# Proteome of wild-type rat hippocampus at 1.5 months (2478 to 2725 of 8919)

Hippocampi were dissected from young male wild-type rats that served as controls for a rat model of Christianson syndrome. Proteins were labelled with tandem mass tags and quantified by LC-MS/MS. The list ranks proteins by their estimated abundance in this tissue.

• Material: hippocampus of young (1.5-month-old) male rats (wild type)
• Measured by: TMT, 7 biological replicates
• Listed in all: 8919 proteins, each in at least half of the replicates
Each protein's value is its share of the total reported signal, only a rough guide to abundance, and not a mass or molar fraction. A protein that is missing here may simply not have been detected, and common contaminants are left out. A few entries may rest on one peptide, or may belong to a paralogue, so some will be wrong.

| Rank | Gene | Name | Share (ppm) |
| --- | --- | --- | --- |
| 2478 | Slc25a10 | Mitochondrial dicarboxylate carrier | 85 |
| 2479 | Gabrb3 |  | 85 |
| 2480 | Sord | Sorbitol dehydrogenase | 85 |
| 2481 | Golga4 |  | 85 |
| 2482 | Cstb | Cystatin-B | 85 |
| 2483 | Gyg1 | glycogenin glucosyltransferase | 85 |
| 2484 | Gtpbp1 | GTP-binding protein 1 | 85 |
| 2485 | Lrrc4b | Leucine-rich repeat-containing protein 4B | 84 |
| 2486 | Zmpste24 | CAAX prenyl protease | 84 |
| 2487 | Gla | Alpha-galactosidase | 84 |
| 2488 | Aplp2 | Amyloid beta precursor like protein 2 | 84 |
| 2489 | Ybx1 | Y box binding protein 1 | 84 |
| 2490 | Rbfox3 | RNA binding protein fox-1 homolog 3 | 84 |
| 2491 | Gipc1 | PDZ domain-containing protein GIPC1 | 84 |
| 2492 | Aplp1 | Amyloid beta precursor like protein 1 | 84 |
| 2493 | Srpk2 | non-specific serine/threonine protein kinase | 84 |
| 2494 | Dnal1 | Dynein axonemal light chain 1 | 84 |
| 2495 | Ccny | Cyclin Y | 84 |
| 2496 | Csad | Cysteine sulfinic acid decarboxylase | 84 |
| 2497 | Pir | Pirin | 84 |
| 2498 | Ppm1f | Protein phosphatase 1F | 84 |
| 2499 | Rundc3a | RUN domain-containing protein 3A | 84 |
| 2500 | Cyth3 | Cytohesin-3 | 84 |
| 2501 | Cisd3 | CDGSH iron sulfur domain 3 | 84 |
| 2502 | Rhot2 | Mitochondrial Rho GTPase 2 | 84 |
| 2503 | Prpf6 | Pre-mRNA-processing factor 6 | 84 |
| 2504 | Erlec1 | Endoplasmic reticulum lectin | 84 |
| 2505 | H4f3 | H1.3 linker histone, cluster member | 84 |
| 2506 | Ergic1 | Endoplasmic reticulum-Golgi intermediate compartment protein | 83 |
| 2507 | Ncoa5 | Nuclear receptor coactivator 5 | 83 |
| 2508 | Pclo | Piccolo (presynaptic cytomatrix protein) | 83 |
| 2509 | Prkcd | Protein kinase C delta type | 83 |
| 2510 | Tiprl | TIP41-like protein | 83 |
| 2511 | Bcas1 | Brain enriched myelin associated protein 1 | 83 |
| 2512 | Tars3 | threonine--tRNA ligase | 83 |
| 2513 | Myo1b | Unconventional myosin-Ib | 83 |
| 2514 | Rabgef1 |  | 83 |
| 2515 | Carmil2 | Capping protein regulator and myosin 1 linker 2 | 83 |
| 2516 | Uqcr10 |  | 83 |
| 2517 | Ttyh3 | Protein tweety homolog | 83 |
| 2518 | Map3k5 | mitogen-activated protein kinase kinase kinase | 83 |
| 2519 | Fn3krp | protein-ribulosamine 3-kinase | 82 |
| 2520 | Gcc2 | GRIP and coiled-coil domain-containing protein 2 | 82 |
| 2521 | Atl2 | Atlastin GTPase 2 | 82 |
| 2522 | Lama1 | Basement membrane-specific heparan sulfate proteoglycan core protein | 82 |
| 2523 | Mpdz | Multiple PDZ domain protein | 82 |
| 2524 | Acyp2 | Acylphosphatase-2 | 82 |
| 2525 | Mpi | Mannose-6-phosphate isomerase | 82 |
| 2526 | Iah1 | Isoamyl acetate-hydrolyzing esterase 1 homolog | 82 |
| 2527 | Ndufa11 | NADH dehydrogenase [ubiquinone] 1 alpha subcomplex subunit 11 | 82 |
| 2528 | Stmn3 | Stathmin | 82 |
| 2529 | Zc3h15 | Zinc finger CCCH domain-containing protein 15 | 82 |
| 2530 | Efr3a | Protein EFR3 homolog A | 82 |
| 2531 | Wnk2 | non-specific serine/threonine protein kinase | 82 |
| 2532 | Ppp1r12b | Protein phosphatase 1 regulatory subunit | 82 |
| 2533 | Ndrg1 | Protein NDRG1 | 82 |
| 2534 | Arfip1 | Arfaptin-1 | 82 |
| 2535 | Wipf2 | WAS/WASL interacting protein family, member 2 | 82 |
| 2536 | Grid1 | Glutamate receptor ionotropic, delta-1 | 82 |
| 2537 | Aimp2 | Aminoacyl tRNA synthase complex-interacting multifunctional protein 2 | 81 |
| 2538 | Pdk1 | [Pyruvate dehydrogenase (acetyl-transferring)] kinase isozyme 1, mitochondrial | 81 |
| 2539 | Mms19 | MMS19 nucleotide excision repair protein | 81 |
| 2540 | Kyat1 | Kynurenine aminotransferase 1 | 81 |
| 2541 | Ro60 | RNA-binding protein RO60 | 81 |
| 2542 | Arfgap2 | ADP-ribosylation factor GTPase-activating protein 2 | 81 |
| 2543 | Mras | Ras-related protein M-Ras | 81 |
| 2544 | Isyna1 | Inositol-3-phosphate synthase 1 | 81 |
| 2545 | Wdr91 | WD repeat-containing protein 91 | 81 |
| 2546 | Aspscr1 | ASPSCR1 tether for SLC2A4, UBX domain containing | 81 |
| 2547 | Tsr2 |  | 81 |
| 2548 | Cdipt | CDP-diacylglycerol--inositol 3-phosphatidyltransferase | 81 |
| 2549 | Manf | Mesencephalic astrocyte-derived neurotrophic factor | 81 |
| 2550 | Chmp1b2 | Charged multivesicular body protein 1B2 | 80 |
| 2551 | Trappc5 | Trafficking protein particle complex subunit 5 | 80 |
| 2552 | Agpat1 | 1-acyl-sn-glycerol-3-phosphate acyltransferase | 80 |
| 2553 | Osbpl2 |  | 80 |
| 2554 | Hmgn5 | High mobility group nucleosome binding domain 5 | 80 |
| 2555 | Chm | Rab proteins geranylgeranyltransferase component A | 80 |
| 2556 | Atp5mf | ATP synthase F(0) complex subunit f, mitochondrial | 80 |
| 2557 | Akap7 | A-kinase anchor protein 18 | 80 |
| 2558 | Acbd3 |  | 80 |
| 2559 | Nop56 | Nucleolar protein 56 | 80 |
| 2560 | Fgg | Fibrinogen gamma chain | 80 |
| 2561 | Pdcd6 | Programmed cell death protein 6 | 80 |
| 2562 | Pcdh7 |  | 80 |
| 2563 | Katnb1 | Katanin p80 WD40 repeat-containing subunit B1 | 80 |
| 2564 | Dmxl1 | DmX-like protein 1 | 80 |
| 2565 | Atox1 | Copper transport protein ATOX1 | 80 |
| 2566 | Slc25a18 | Mitochondrial glutamate carrier 2 | 80 |
| 2567 | Basp1 |  | 80 |
| 2568 | Eif4e | Eukaryotic translation initiation factor 4E | 80 |
| 2569 | Dap3 | Small ribosomal subunit protein mS29 | 80 |
| 2570 | Plekho2 | Pleckstrin homology domain containing O2 | 80 |
| 2571 | Mtfr1l | Mitochondrial fission regulator 1-like | 80 |
| 2572 | Fam98a | Protein FAM98A | 80 |
| 2573 | Map1lc3a | Microtubule-associated protein 1 light chain 3 alpha | 80 |
| 2574 | Scn1b | Sodium channel regulatory subunit beta-1 | 80 |
| 2575 | Supt16h | FACT complex subunit | 80 |
| 2576 | Edf1 | Endothelial differentiation-related factor 1 | 80 |
| 2577 | Tenm3 | Teneurin-3 | 79 |
| 2578 | Grsf1 | G-rich sequence factor 1 | 79 |
| 2579 | Adprh | ADP-ribosylhydrolase ARH1 | 79 |
| 2580 | Cisd2 | CDGSH iron sulfur domain 2 | 79 |
| 2581 | Slc4a7 | Sodium bicarbonate cotransporter 3 | 79 |
| 2582 | Gys1 | Glycogen [starch] synthase, muscle | 79 |
| 2583 | Map4k4 | non-specific serine/threonine protein kinase | 79 |
| 2584 | Tmed7 | Transmembrane emp24 domain-containing protein 7 | 79 |
| 2585 | Mtmr12 | Myotubularin-related protein 12 | 79 |
| 2586 | Sat2 |  | 79 |
| 2587 | Heatr5b | HEAT repeat-containing protein 5B | 79 |
| 2588 | Bzw2 | eIF5-mimic protein 1 | 79 |
| 2589 | Mbnl1 | Muscleblind-like splicing regulator 1 | 79 |
| 2590 | Ubxn4 | UBX domain-containing protein 4 | 79 |
| 2591 | Ctps1 | CTP synthase | 79 |
| 2592 | Bpnt2 | Golgi-resident adenosine 3',5'-bisphosphate 3'-phosphatase | 79 |
| 2593 | Galm | Galactose mutarotase | 79 |
| 2594 | Lamp1 | Lysosome-associated membrane glycoprotein 1 | 79 |
| 2595 | Fbxo7 | F-box only protein 7 | 78 |
| 2596 | Coq8b | Atypical kinase COQ8B, mitochondrial | 78 |
| 2597 | Ssr1 | Translocon-associated protein subunit alpha | 78 |
| 2598 | Usp10 | Ubiquitin carboxyl-terminal hydrolase 10 | 78 |
| 2599 | Mlf2 | Myeloid leukemia factor 2 | 78 |
| 2600 | Susd2 |  | 78 |
| 2601 | Cops8 | COP9 signalosome complex subunit 8 | 78 |
| 2602 | Ssrp1 | FACT complex subunit SSRP1 | 78 |
| 2603 | Spast | Spastin | 78 |
| 2604 | Bag2 |  | 78 |
| 2605 | Ephx2 | Bifunctional epoxide hydrolase 2 | 78 |
| 2606 | Katnal1 | Katanin p60 ATPase-containing subunit A-like 1 | 78 |
| 2607 | Lmbrd2 | LMBR1 domain containing 2 | 78 |
| 2608 | Pkml1 | Pyruvate kinase | 78 |
| 2609 | Gsta6 | Glutathione S-transferase A6 | 78 |
| 2610 | Erbin | Erbb2 interacting protein | 78 |
| 2611 | Tmem65 |  | 78 |
| 2612 | Atp8a2 | Phospholipid-transporting ATPase | 78 |
| 2613 | Igbp1 | Immunoglobulin-binding protein 1 | 78 |
| 2614 | Kpna1 | Importin subunit alpha-5 | 78 |
| 2615 | Trappc6b | Trafficking protein particle complex subunit 6B | 77 |
| 2616 | Tnpo3 | Transportin 3 | 77 |
| 2617 | Plxnc1 | Plexin-C1 | 77 |
| 2618 | Snrpg | Small nuclear ribonucleoprotein G | 77 |
| 2619 | Ppp2r5b | Serine/threonine-protein phosphatase 2A 56 kDa regulatory subunit beta isoform | 77 |
| 2620 | Ppp1r2 | Protein phosphatase inhibitor 2 | 77 |
| 2621 | Asl |  | 77 |
| 2622 | Ccar1 | Cell division cycle and apoptosis regulator protein 1 | 77 |
| 2623 | Pgbd5 | PiggyBac transposable element derived 5 | 77 |
| 2624 | Dkc1 | H/ACA ribonucleoprotein complex subunit DKC1 | 77 |
| 2625 | Washc1 | WASH complex subunit 1 | 77 |
| 2626 | Gga1 | Golgi associated, gamma adaptin ear containing, ARF binding protein 1 | 77 |
| 2627 | G3bp1 | Ras GTPase-activating protein-binding protein 1 | 77 |
| 2628 | Lamb1 | Laminin subunit beta-1 | 77 |
| 2629 | Atg9a | Autophagy-related protein 9A | 77 |
| 2630 | Supt5h | Transcription elongation factor SPT5 | 77 |
| 2631 | Pick1 |  | 77 |
| 2632 | Coq9 | Ubiquinone biosynthesis protein COQ9, mitochondrial | 77 |
| 2633 | Scn3b | Sodium channel regulatory subunit beta-3 | 77 |
| 2634 | Plxna2 | Plexin-A2 | 76 |
| 2635 | Arl6 | ADP-ribosylation factor-like protein 6 | 76 |
| 2636 | Vps36 | Vacuolar protein-sorting-associated protein 36 | 76 |
| 2637 | Gmpr2 | GMP reductase | 76 |
| 2638 | Uqcc1 | Ubiquinol-cytochrome c reductase complex assembly factor 1 | 76 |
| 2639 | Pla2g6 | 85/88 kDa calcium-independent phospholipase A2 | 76 |
| 2640 | Mertk | Tyrosine-protein kinase Mer | 76 |
| 2641 | Amt | Aminomethyltransferase, mitochondrial | 76 |
| 2642 | Cbx5 | Cbx5 protein | 76 |
| 2643 | Fubp3 | Far upstream element binding protein 3 | 76 |
| 2644 | Cdk17 | cyclin-dependent kinase | 76 |
| 2645 | Nudcd3 |  | 76 |
| 2646 | Fhit | Bis(5'-adenosyl)-triphosphatase | 76 |
| 2647 | Homer2 | Homer protein homolog 2 | 76 |
| 2648 | Naa25 | N(alpha)-acetyltransferase 25, NatB auxiliary subunit | 76 |
| 2649 | Txndc5 | Thioredoxin domain-containing protein 5 | 76 |
| 2650 | Mrps27 | Small ribosomal subunit protein mS27 | 76 |
| 2651 | Sash1 | SAM and SH3 domain containing 1 | 76 |
| 2652 | Hycc2 | Family with sequence similarity 126, member B | 76 |
| 2653 | Cpeb3 | Cytoplasmic polyadenylation element binding protein 3 | 76 |
| 2654 | Gmppb |  | 76 |
| 2655 | Rps20 | Small ribosomal subunit protein uS10 | 76 |
| 2656 | Adgrb2 | Adhesion G protein-coupled receptor B2 | 76 |
| 2657 | Slc25a25 | Mitochondrial adenyl nucleotide antiporter SLC25A25 | 76 |
| 2658 | Ero1a | ERO1-like protein alpha | 76 |
| 2659 | Agtpbp1 | Cytosolic carboxypeptidase 1 | 76 |
| 2660 | Yme1l1 | YME1-like 1 ATPase | 76 |
| 2661 | Them6 | Protein THEM6 | 76 |
| 2662 | Aqp4 | Aquaporin-4 | 75 |
| 2663 | Pds5b | PDS5 cohesin associated factor B | 75 |
| 2664 | Ap1s1 |  | 75 |
| 2665 | Tom1 | Target of myb1 homolog (Chicken) | 75 |
| 2666 | Ccdc51 | Coiled-coil domain containing 51 | 75 |
| 2667 | Pdxk | Pyridoxal kinase | 75 |
| 2668 | Rragc | Ras-related GTP-binding protein | 75 |
| 2669 | Sult4a1 | Sulfotransferase 4A1 | 75 |
| 2670 | Nme3 | Nucleoside diphosphate kinase | 75 |
| 2671 | Pitpnb | Phosphatidylinositol transfer protein beta isoform | 75 |
| 2672 | Adcy1 | Adenylate cyclase type 1 | 75 |
| 2673 | Myo1c | Unconventional myosin-Ic | 75 |
| 2674 | Sec62 | Translocation protein SEC62 | 75 |
| 2675 | Nup98 | Nuclear pore complex protein Nup98-Nup96 | 75 |
| 2676 | Adam10 | Disintegrin and metalloproteinase domain-containing protein 10 | 75 |
| 2677 | Btbd17 | BTB domain containing 17 | 75 |
| 2678 | Esyt2 | Extended synaptotagmin-2 | 74 |
| 2679 | Tsn | Translin | 74 |
| 2680 | Mrps23 | Small ribosomal subunit protein mS23 | 74 |
| 2681 | Cyp51a1 | Lanosterol 14-alpha demethylase | 74 |
| 2682 | Zranb2 | Zinc finger Ran-binding domain-containing protein 2 | 74 |
| 2683 | Itm2b | Integral membrane protein 2B | 74 |
| 2684 | Gfm2 | Ribosome-releasing factor 2, mitochondrial | 74 |
| 2685 | Ankrd17 | Ankyrin repeat domain-containing protein 17 | 74 |
| 2686 | Acbd6 | Acyl-CoA-binding domain-containing protein 6 | 74 |
| 2687 | Praf2 | PRA1 family protein | 74 |
| 2688 | Rab23 | Ras-related protein Rab-23 | 74 |
| 2689 | Tbc1d13 | TBC1 domain family member 13 | 74 |
| 2690 | Eloc | Elongin-C | 74 |
| 2691 | P33monox | Putative monooxygenase p33MONOX | 74 |
| 2692 | Pcyox1l | Pcyox1l protein | 74 |
| 2693 | Ubqln1 | Ubiquilin 1 | 74 |
| 2694 | Gjc3 | Gap junction protein | 74 |
| 2695 | Pepd | Xaa-Pro dipeptidase | 74 |
| 2696 | Chga | Chromogranin-A | 74 |
| 2697 | Acot13 | Acyl-CoA thioesterase 13 | 74 |
| 2698 | Adar | Double-stranded RNA-specific adenosine deaminase | 73 |
| 2699 | Cdh11 | Cadherin 11 | 73 |
| 2700 | Ppp6r2 | Protein phosphatase 6, regulatory subunit 2 | 73 |
| 2701 | Arl1 | ADP-ribosylation factor-like protein 1 | 73 |
| 2702 | Dcc | Netrin receptor DCC | 73 |
| 2703 | Mcrip1 | Mapk-regulated corepressor-interacting protein 1 | 73 |
| 2704 | Lims1 | LIM and senescent cell antigen-like-containing domain protein | 73 |
| 2705 | Sirt5 | NAD-dependent protein deacylase sirtuin-5, mitochondrial | 73 |
| 2706 | Ugt8 | 2-hydroxyacylsphingosine 1-beta-galactosyltransferase | 73 |
| 2707 | Htatsf1 | 17S U2 SnRNP complex component HTATSF1 | 73 |
| 2708 | Prrt1 | Proline-rich transmembrane protein 1 | 73 |
| 2709 | Dazap1 | DAZ-associated protein 1 | 73 |
| 2710 | Tmsb15b2 | Thymosin beta | 73 |
| 2711 | Cpne1 | Copine-1 | 73 |
| 2712 | Tomm20 | Mitochondrial import receptor subunit TOM20 homolog | 73 |
| 2713 | Cfap36 | Cilia- and flagella-associated protein 36 | 73 |
| 2714 | Tes | Testin | 73 |
| 2715 | Dpm1 | Dolichol-phosphate mannosyltransferase subunit 1 | 73 |
| 2716 | Vps4a | Vacuolar protein sorting-associated protein 4A | 73 |
| 2717 | Coro2a | Coronin | 73 |
| 2718 | Pikfyve | 1-phosphatidylinositol 3-phosphate 5-kinase | 73 |
| 2719 | Chmp2a |  | 73 |
| 2720 | Hspbp1 | Hsp70-binding protein 1 | 73 |
| 2721 | Acyp1 | Acylphosphatase | 73 |
| 2722 | Stum |  | 73 |
| 2723 | Htra2 | Serine protease HTRA2, mitochondrial | 73 |
| 2724 | Agps | Alkyldihydroxyacetonephosphate synthase, peroxisomal | 72 |
| 2725 | Prpf40a | Pre-mRNA-processing factor 40 homolog A | 72 |